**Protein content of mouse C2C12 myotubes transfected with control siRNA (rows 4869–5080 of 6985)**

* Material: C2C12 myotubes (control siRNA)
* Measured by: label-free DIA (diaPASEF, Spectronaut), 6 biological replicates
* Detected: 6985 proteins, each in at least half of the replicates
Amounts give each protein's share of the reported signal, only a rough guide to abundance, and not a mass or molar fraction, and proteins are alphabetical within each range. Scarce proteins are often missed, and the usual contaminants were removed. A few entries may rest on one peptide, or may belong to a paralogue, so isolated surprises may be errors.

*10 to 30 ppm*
Abca7; Add3; Adprhl1; Adprs; Adss2; Akap7; Aldh7a1; Alg11; Ampd3; Angpt1; Ap3s1; Ap4b1; Aqp1; Arfrp1.
Arpp21; Arsk; Atf7; Atg12; Atg4b; Atp9a; Atpsckmt; B9d2; Banp; Bcar1; Bcl6; Blzf1; Bmpr2; Bola3.
Borcs7; Brd2; Cab39l; Casz1; Ccdc93; Ccn4; Ccnyl1; Cd151; Cd59a; Cdkn2aipnl; Cers5; Cetn2; Cfap36; Chn1.
Chtf18; Clic3; Clns1a; Commd8; Csk; Cutc; Cxxc1; Cyth2; Ddx52; Ddx55; Desi2; Dmxl1; Dnase1l1; Dpy19l1.
Ehbp1; Elof1; Enoph1; Ercc2; Fam171a1; Fam32a; Fcf1; Fer; Fgfr1; Fhip2b; Fmnl1; Fndc3a; Fryl; Gclm.
Gmpr2; Gnpda1; Gsdme; Gsk3a; Gtpbp8; H2-T23; Hebp1; Hjv; Hmgb3; Homer3; Hsd17b11; Hycc1; Hyi; Ipo9.
Irgq; Jpt2; Kcnq4; Kdm3b; Kif13b; Kifc1; Lage3; Lmbrd2; Lsp1; Ltbr; Lyplal1; Mau2; Meak7; Med11.
Med17; Med21; Mfsd6; Mgat1; Mlip; Morc2a; Mrgbp; Mrpl51; Mtnap1; Ncdn; Nckap5l; Nf1; Nfyb; Ngrn.
Nme7; Noc3l; Nprl3; Nt5m; Nxn; Ormdl2; Panx1; Papola; Pcdh7; Pcmtd1; Pcmtd2; Pdxk; Pex6; Phax.
Phip; Phrf1; Pigo; Pip5k1a; Pip5k1c; Pitpnb; Plekha2; Plscr1; Pnp; Polr2k; Polr2m; Pphln1; Ppp2r5b; Ppp6c.
Prkci; Prorsd1; Psmg2; Ptdss2; Ptpn9; Pus10; Pwp2; Q3TQI7 (Splicing factor C9orf78 homolog); Q80X32 (UPF0461 protein C5orf24 homolog); Racgap1; Rap1gds1; Rb1cc1; Rbsn; Reep3.
Riok2; Rnf170; Rrp36; Rtf1; Scoc; Sec14l1; Sgsm3; Sh3bgr; Sik3; Sirt3; Six1; Slc26a11; Slc30a5; Slc30a7.
Slc7a6; Slco3a1; Smap1; Smarcd1; Snx15; Snx30; Sos1; Spc24; St6galnac4; Stx6; Sypl2; Taf1; Taf12; Tgfbr1.
Tmem192; Tmem237; Tmem30a; Tmem41b; Tox4; Tpcn1; Trappc2l; Trim56; Trmt10a; Ttyh2; Tyms; Ube2r2; Uevld; Uhrf2.
Uqcc5; Urb2; Uros; Utp11; Uxt; Vps36; Wac; Wars2; Wtap; Yes1; Zhx1; Zmym2; Znf622; Znf830.
Znrf2; Zyg11b.